## TFA1 (Transcription initiation factor IIE subunit alpha) in Saccharomyces cerevisiae [P36100]

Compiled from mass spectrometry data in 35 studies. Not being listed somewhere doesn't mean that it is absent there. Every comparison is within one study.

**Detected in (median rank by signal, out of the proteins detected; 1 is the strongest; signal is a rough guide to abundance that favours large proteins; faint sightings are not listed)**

• colonies  #1300 of 2500 (1 study)
• cultured cells  #2100 of 3800 (33 studies, middle half 1700 to 2300)

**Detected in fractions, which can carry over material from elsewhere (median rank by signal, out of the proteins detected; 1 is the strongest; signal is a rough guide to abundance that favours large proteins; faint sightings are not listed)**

• cultured cells, chromatin  #730 of 4000 (1 study)
• cultured cells, 78,000 g pellet  #770 of 2800 (1 study)

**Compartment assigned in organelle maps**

• nucleus  yeast cells

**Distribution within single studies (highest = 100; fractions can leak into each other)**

• fractions of cultured cells: 78,000 g pellet 100, 24,000 g pellet 43, cytosol 41, 1,000 g pellet 38, down to 6,000 g pellet 19

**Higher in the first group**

• nitrogen limitation (C/N 50) vs carbon limitation — Saccharomyces cerevisiae chemostat cultures at dilution rate 0.2 per hour — 1.4-fold (n=2)

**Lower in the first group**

• Zeocin vs untreated, in wild-type cells — chromatin fraction of alpha-factor G1-arrested Saccharomyces cerevisiae cells — 1.8-fold (n=3)

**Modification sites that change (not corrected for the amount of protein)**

• T356 phosphorylation (P36100): nitrogen starvation vs exponential growth, wild type — Saccharomyces cerevisiae wild-type cells grown in synthetic dextrose complete medium — 2-fold lower (n=6)